Metabolites identified in cooked mushrooms

Cooked mushrooms were extracted with ethanol and analysed by reversed-phase liquid chromatography with positive-mode tandem mass spectrometry. Compounds were named by matching fragment spectra to reference libraries, which captures only a fraction of the food's metabolites. Cooked dishes like this may include seasonings alongside the main ingredient.

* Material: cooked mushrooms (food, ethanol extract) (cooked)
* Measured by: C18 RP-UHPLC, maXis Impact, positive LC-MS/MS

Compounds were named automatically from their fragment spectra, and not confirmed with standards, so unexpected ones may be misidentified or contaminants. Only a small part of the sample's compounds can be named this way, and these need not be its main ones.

* Histidine
* Lumichrome
* N6-Succinyladenosine
* Pantothenic acid
* Piperanine
* Piperolein B
* Piperylin
* Riboflavin
* Tryptophan
* Tyrosine

Piperanine, piperolein B and piperylin are alkaloids of black pepper, pointing to seasoning rather than the mushrooms themselves. Riboflavin is accompanied by lumichrome, its light-induced degradation product.